H(+)-transporting two-sector ATPase (ATP6V1A) in Oryctolagus cuniculus [G1SR29]

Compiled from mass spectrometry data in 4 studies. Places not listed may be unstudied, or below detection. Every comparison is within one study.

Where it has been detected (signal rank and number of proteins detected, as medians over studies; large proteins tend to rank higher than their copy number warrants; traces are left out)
seminal plasma  #270 of 460 (1 study)
heart left ventricle  #980 of 4300 (1 study)
liver (Oryctolagus cuniculus with Rabbit haemorrhagic disease virus)  #760 of 1200 (1 study)
liver  #770 of 1100 (1 study)

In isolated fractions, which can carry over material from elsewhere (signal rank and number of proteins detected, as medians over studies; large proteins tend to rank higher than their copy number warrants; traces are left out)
brain, extracellular vesicles  #58 of 1600 (1 study)